# Rattus norvegicus Coiled-coil domain containing 59 (Ccdc59) [D4ADF2]

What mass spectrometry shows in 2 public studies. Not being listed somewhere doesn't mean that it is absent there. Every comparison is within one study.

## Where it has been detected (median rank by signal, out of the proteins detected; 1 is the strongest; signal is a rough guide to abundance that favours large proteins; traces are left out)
INS-1E cells — #5400 of 10000 (1 study)
heart primordium — #4800 of 7200 (1 study)

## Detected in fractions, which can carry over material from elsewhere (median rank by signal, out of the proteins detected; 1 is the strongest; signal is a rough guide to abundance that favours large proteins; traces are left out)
INS-1E cells, nucleus — #1700 of 9300 (1 study)

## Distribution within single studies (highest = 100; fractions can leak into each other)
fractions of INS-1E cells: nucleus 100, whole 12, membranes 9, cytoplasm 6

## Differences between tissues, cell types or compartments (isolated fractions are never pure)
cytoplasm vs total lysate — Rattus norvegicus INS-1E cells — 2.7-fold lower (n=3)
membrane fraction vs total lysate — Rattus norvegicus INS-1E cells — 1.7-fold lower (n=3)
nucleus vs total lysate — Rattus norvegicus INS-1E cells — 7.7-fold higher (n=3)